Neural retina proteome of AdipoR1 knockout versus wild-type mice

Neural retinas from mice lacking adiponectin receptor 1 (AdipoR1) were compared with retinas from wild-type mice. AdipoR1 deficiency depletes omega-3 polyunsaturated fatty acids such as DHA in the retina and causes photoreceptor degeneration, much as AdipoR1 mutations cause retinitis pigmentosa in people. Photoreceptor outer segments are cilium-derived membrane stacks rich in these fatty acids.

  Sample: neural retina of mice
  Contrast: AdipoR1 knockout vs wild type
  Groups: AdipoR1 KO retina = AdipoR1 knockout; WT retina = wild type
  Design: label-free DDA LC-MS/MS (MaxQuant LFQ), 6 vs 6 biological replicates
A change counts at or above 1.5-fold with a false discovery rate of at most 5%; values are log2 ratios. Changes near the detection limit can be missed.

Of 2074 proteins compared, 86 were higher and 87 lower in “AdipoR1 KO retina” than in “WT retina”.

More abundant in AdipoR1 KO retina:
von Willebrand factor A domain-containing protein 5A (Vwa5a): +2.7, 6/6 agree; Glial fibrillary acidic protein (Gfap): +2.7, 6/6 agree; Cytosolic 10-formyltetrahydrofolate dehydrogenase (Aldh1l1): +1.7, 6/6 agree; Apolipoprotein E (Apoe): +1.7, 6/6 agree; Plectin (Plec): +1.7, 6/6 agree; Talin-1 (Tln1): +1.7, 6/6 agree; Filamin-A (Flna): +1.6, 6/6 agree; Sorbin and SH3 domain-containing protein 2 (Sorbs2): +1.5, 6/6 agree; Myosin-14 (Myh14): +1.3, 6/6 agree; Importin-5 (Ipo5): +1.3, 6/6 agree; Signal transducer and activator of transcription 1 (Stat1): +1.3, 6/6 agree; Clusterin (Clu): +1.3, 6/6 agree; Prolow-density lipoprotein receptor-related protein 1 (Lrp1): +1.2, 6/6 agree; Ketimine reductase mu-crystallin (Crym): +1.1, 6/6 agree; Interphotoreceptor matrix proteoglycan 2 (Impg2): +1.1, 6/6 agree; Annexin A5 (Anxa5): +1.1, 6/6 agree; 2',3'-cyclic-nucleotide 3'-phosphodiesterase (Cnp): +1.1, 6/6 agree; Vinculin (Vcl): +1.1, 6/6 agree; UMP-CMP kinase 2, mitochondrial (Cmpk2): +1.0, 6/6 agree; CD9 antigen (Cd9): +1.0, 6/6 agree; Annexin A1 (Anxa1): +1.0, 6/6 agree; Vimentin (Vim): +1.0, 6/6 agree; Chloride intracellular channel protein 1 (Clic1): +0.9, 6/6 agree; Proteasome activator complex subunit 1 (Psme1): +0.9, 6/6 agree; 5-oxoprolinase (Oplah): +0.9, 6/6 agree; Ribosome-binding protein 1 (Rrbp1): +0.9, 5/5 agree; ADP-ribosylation factor-like protein 6-interacting protein 1 (Arl6ip1): +0.9, 5/6 agree; Argininosuccinate synthase (Ass1): +0.9, 6/6 agree.
Plexin-B2 (Plxnb2): +0.8, 6/6 agree; Na(+)/H(+) exchange regulatory cofactor NHE-RF1 (Nherf1): +0.8, 6/6 agree; Nucleoside diphosphate kinase B (Nme2): +0.8, 4/4 agree; Moesin (Msn): +0.8, 6/6 agree; Ceruloplasmin (Cp): +0.8, 6/6 agree; Aldehyde dehydrogenase 1A1 (Aldh1a1): +0.7, 6/6 agree; Cadherin-2 (Cdh2): +0.7, 6/6 agree; Tropomyosin alpha-4 chain (Tpm4): +0.7, 6/6 agree; Peroxisomal carnitine O-octanoyltransferase (Crot): +0.7, 4/5 agree; Mannose-P-dolichol utilization defect 1 protein (Mpdu1): +0.7, 2/2 agree; Annexin A7 (Anxa7): +0.7, 6/6 agree; Calponin-3 (Cnn3): +0.7, 6/6 agree; Tropomyosin alpha-3 chain (Tpm3): +0.7, 6/6 agree; Glutathione S-transferase Mu 1 (Gstm1): +0.7, 6/6 agree; Serine/threonine-protein kinase DCLK1 (Dclk1): +0.7, 6/6 agree; Small ribosomal subunit protein eS8 (Rps8): +0.7, 6/6 agree; Retinol-binding protein 1 (Rbp1): +0.7, 6/6 agree; Tight junction protein 1 (Tjp1): +0.7, 6/6 agree; m7GpppX diphosphatase (Dcps): +0.7, 6/6 agree; Septin-2 (Septin2): +0.7, 6/6 agree; Syntaxin-12 (Stx12): +0.7, 5/5 agree; Peroxiredoxin-6 (Prdx6): +0.7, 6/6 agree; Amino acid transporter heavy chain SLC3A2 (Slc3a2): +0.6, 6/6 agree; Epidermal growth factor receptor substrate 15-like 1 (Eps15l1): +0.6, 6/6 agree; Synaptoporin (Synpr): +0.6, 6/6 agree; Large ribosomal subunit protein uL4 (Rpl4): +0.6, 6/6 agree; Matrix-remodeling-associated protein 7 (Mxra7): +0.6, 6/6 agree; Protein-arginine deiminase type-2 (Padi2): +0.6, 6/6 agree.
Splicing regulator ARVCF (Arvcf): +0.6, 6/6 agree; Cell cycle exit and neuronal differentiation protein 1 (Cend1): +0.6, 6/6 agree; Coronin-1A (Coro1a): +0.6, 6/6 agree; Rho-associated protein kinase 2 (Rock2): +0.6, 6/6 agree; Neuromodulin (Gap43): +0.6, 6/6 agree; Saccharopine dehydrogenase-like oxidoreductase (Sccpdh): +0.6, 6/6 agree; Glycerol-3-phosphate dehydrogenase 1-like protein (Gpd1l): +0.6, 6/6 agree; Prelamin-A/C (Lmna): +0.6, 6/6 agree.

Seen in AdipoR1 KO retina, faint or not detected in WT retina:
Alpha-2-macroglobulin-P (A2m): 6/6 replicates; CD44 antigen (Cd44): 6/6 replicates; Fibroblast growth factor 2 (Fgf2): 6/6 replicates; WD repeat and FYVE domain-containing protein 1 (Wdfy1): 6/6 replicates; A-kinase anchor protein 12 (Akap12): 6/6 replicates; CDP-diacylglycerol--inositol 3-phosphatidyltransferase (Cdipt): 5/6 replicates; Synemin (Synm): 5/6 replicates; PDZ and LIM domain protein 3 (Pdlim3): 6/6 replicates; Signal transducer and activator of transcription 3 (Stat3): 6/6 replicates; Protein-glutamine gamma-glutamyltransferase 2 (Tgm2): 6/6 replicates.
Epoxide hydrolase 1 (Ephx1): 6/6 replicates; Growth factor receptor-bound protein 2 (Grb2): 6/6 replicates; Transgelin-2 (Tagln2): 6/6 replicates; Acid ceramidase (Asah1): 6/6 replicates; Proto-oncogene tyrosine-protein kinase Src (Src): 5/6 replicates; Annexin A4 (Anxa4): 6/6 replicates; Ester hydrolase C11orf54 homolog (Q91V76): 5/6 replicates; Proteasome activator complex subunit 2 (Psme2): 5/6 replicates; Serine/threonine-protein kinase BRSK2 (Brsk2): 5/6 replicates; Flotillin-2 (Flot2): 5/6 replicates.
Probable phospholipid-transporting ATPase IIA (Atp9a): 6/6 replicates; 1-acyl-sn-glycerol-3-phosphate acyltransferase alpha (Agpat1): 5/6 replicates.

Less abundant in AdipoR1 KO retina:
Retinal-specific phospholipid-transporting ATPase ABCA4 (Abca4): -3.4, 6/6 agree; Rod outer segment membrane protein 1 (Rom1): -2.7, 6/6 agree; Rhodopsin (Rho): -2.5, 6/6 agree; Cyclic nucleotide-gated channel alpha-1 (Cnga1): -2.3, 4/4 agree; ATP synthase F(0) complex subunit j, mitochondrial (Atp5mj): -2.2, 4/4 agree; Retinal rod rhodopsin-sensitive cGMP 3',5'-cyclic phosphodiesterase subunit gamma (Pde6g): -2.1, 5/5 agree; Regulator of G-protein signaling 9 (Rgs9): -2.0, 6/6 agree; Regulator of G-protein signaling 9-binding protein (Rgs9bp): -2.0, 6/6 agree; Peripherin-2 (Prph2): -1.9, 6/6 agree; DNA (cytosine-5)-methyltransferase 3A (Dnmt3a): -1.8, 6/6 agree; Guanine nucleotide-binding protein G(T) subunit gamma-T1 (Gngt1): -1.8, 6/6 agree; Non-histone chromosomal protein HMG-14 (Hmgn1): -1.8, 6/6 agree; Rod cGMP-specific 3',5'-cyclic phosphodiesterase subunit beta (Pde6b): -1.7, 6/6 agree; Retinal guanylyl cyclase 1 (Gucy2e): -1.7, 6/6 agree; Potassium voltage-gated channel subfamily B member 1 (Kcnb1): -1.7, 5/5 agree; Guanine nucleotide-binding protein G(t) subunit alpha-1 (Gnat1): -1.7, 6/6 agree; Guanine nucleotide-binding protein G(I)/G(S)/G(T) subunit beta-1 (Gnb1): -1.6, 6/6 agree; Rod cGMP-specific 3',5'-cyclic phosphodiesterase subunit alpha (Pde6a): -1.6, 6/6 agree; Fas apoptotic inhibitory molecule 1 (Faim): -1.4, 4/4 agree; Phosducin (Pdc): -1.4, 6/6 agree; Translation machinery-associated protein 7 (Tma7): -1.4, 6/6 agree; Protein-L-isoaspartate O-methyltransferase domain-containing protein 2 (Pcmtd2): -1.3, 3/3 agree; Histone H1.1 (H1-1): -1.2, 6/6 agree; Receptor expression-enhancing protein 6 (Reep6): -1.2, 6/6 agree; Histone H1.2 (H1-2): -1.2, 6/6 agree.
Inosine-5'-monophosphate dehydrogenase 1 (Impdh1): -1.1, 6/6 agree; Rhodopsin kinase GRK1 (Grk1): -1.0, 6/6 agree; Retinitis pigmentosa 1-like 1 protein (Rp1l1): -1.0, 4/4 agree; Transcriptional repressor CTCF (Ctcf): -1.0, 4/4 agree; Tubby-related protein 1 (Tulp1): -1.0, 6/6 agree; Importin subunit alpha-1 (Kpna2): -0.9, 6/6 agree; Retinol dehydrogenase 12 (Rdh12): -0.9, 6/6 agree; Guanine nucleotide-binding protein subunit beta-5 (Gnb5): -0.9, 6/6 agree; 6-phosphofructo-2-kinase/fructose-2,6-bisphosphatase 2 (Pfkfb2): -0.9, 6/6 agree; Non-histone chromosomal protein HMG-17 (Hmgn2): -0.9, 6/6 agree; Photoreceptor-specific nuclear receptor (Nr2e3): -0.9, 5/5 agree; ADP-ribosylation factor-like protein 3 (Arl3): -0.9, 6/6 agree; Cell growth-regulating nucleolar protein (Lyar): -0.9, 2/2 agree; Protein unc-119 homolog A (Unc119): -0.8, 6/6 agree; Carnitine O-palmitoyltransferase 1, liver isoform (Cpt1a): -0.8, 5/5 agree; Bromodomain-containing protein 3 (Brd3): -0.8, 4/4 agree; Putative hydrolase DDAH2 (Ddah2): -0.8, 6/6 agree; Histone H4 (H4c1): -0.7, 6/6 agree; High mobility group protein B3 (Hmgb3): -0.7, 6/6 agree; Large ribosomal subunit protein eL19 (Rpl19): -0.7, 2/2 agree; Very long-chain specific acyl-CoA dehydrogenase, mitochondrial (Acadvl): -0.7, 6/6 agree; Isoaspartyl peptidase/L-asparaginase (Asrgl1): -0.7, 6/6 agree; High mobility group protein HMG-I/HMG-Y (Hmga1): -0.7, 6/6 agree; Tudor domain-containing protein 7 (Tdrd7): -0.7, 6/6 agree; Histone H2A.V (H2az2/H2az1): -0.7, 6/6 agree.
Dephospho-CoA kinase domain-containing protein (Dcakd): -0.7, 5/5 agree; Large ribosomal subunit protein eL31 (Rpl31): -0.7, 5/5 agree; Inosine-5'-monophosphate dehydrogenase 2 (Impdh2): -0.7, 6/6 agree; Acylphosphatase-1 (Acyp1): -0.7, 3/3 agree; Recoverin (Rcvrn): -0.7, 6/6 agree; Endothelial differentiation-related factor 1 (Edf1): -0.7, 5/6 agree; Histone H1.5 (H1-5): -0.7, 5/5 agree; Heterochromatin protein 1-binding protein 3 (Hp1bp3): -0.7, 2/2 agree; Regulator of chromosome condensation (Rcc1): -0.7, 5/5 agree; MAGUK p55 subfamily member 4 (Mpp4): -0.7, 6/6 agree; Serine/arginine-rich splicing factor 2 (Srsf2): -0.7, 6/6 agree; 1-acyl-sn-glycerol-3-phosphate acyltransferase gamma (Agpat3): -0.6, 6/6 agree; Retinal rod rhodopsin-sensitive cGMP 3',5'-cyclic phosphodiesterase subunit delta (Pde6d): -0.6, 5/5 agree; THO complex subunit 4 (Alyref): -0.6, 6/6 agree; Selenoprotein H (Selenoh): -0.6, 3/3 agree; Cytochrome c oxidase subunit 2 (Mtco2): -0.6, 6/6 agree; EKC/KEOPS complex subunit Lage3 (Lage3): -0.6, 3/3 agree; Aryl-hydrocarbon-interacting protein-like 1 (Aipl1): -0.6, 6/6 agree; Heterogeneous nuclear ribonucleoprotein A/B (Hnrnpab): -0.6, 6/6 agree; Large ribosomal subunit protein eL18 (Rpl18): -0.6, 6/6 agree; High mobility group protein B2 (Hmgb2): -0.6, 6/6 agree; Transmembrane 9 superfamily member 2 (Tm9sf2): -0.6, 5/6 agree; Small ribosomal subunit protein uS13 (Rps18): -0.6, 6/6 agree; Peptidyl-prolyl cis-trans isomerase FKBP3 (Fkbp3): -0.6, 6/6 agree.

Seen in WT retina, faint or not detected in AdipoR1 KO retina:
Fatty acid-binding protein, brain (Fabp7): 6/6 replicates; 5'-nucleotidase (Nt5e): 6/6 replicates; BBSome complex member BBS2 (Bbs2): 6/6 replicates; Aquaporin-1 (Aqp1): 6/6 replicates; Guanylyl cyclase-activating protein 2 (Guca1b): 5/6 replicates; BBSome complex member BBS4 (Bbs4): 6/6 replicates; Retinal guanylyl cyclase 2 (Gucy2f): 5/6 replicates; Plasminogen receptor (KT) (Plgrkt): 5/6 replicates; Transcription factor Sp4 (Sp4): 6/6 replicates.
Protein PTHB1 (Bbs9): 6/6 replicates; BBSome complex member BBS1 (Bbs1): 5/6 replicates; Amyloid beta precursor like protein 2 (Aplp2): 5/6 replicates; Jupiter microtubule associated homolog 1 (Jpt1): 5/6 replicates.

Rod outer segment and phototransduction proteins are lower in the knockout, including ABCA4, ROM1, rhodopsin, peripherin-2, CNGA1 and the PDE6 subunits. BBSome components BBS1, BBS2, BBS4 and BBS9 were detected only in wild-type retinas. Glial fibrillary acidic protein, vimentin, STAT3 and other markers of reactive Müller glia are higher, so much of the list probably reflects photoreceptor loss and gliosis, i.e. a shift in cell composition, rather than changes in expression within each cell type.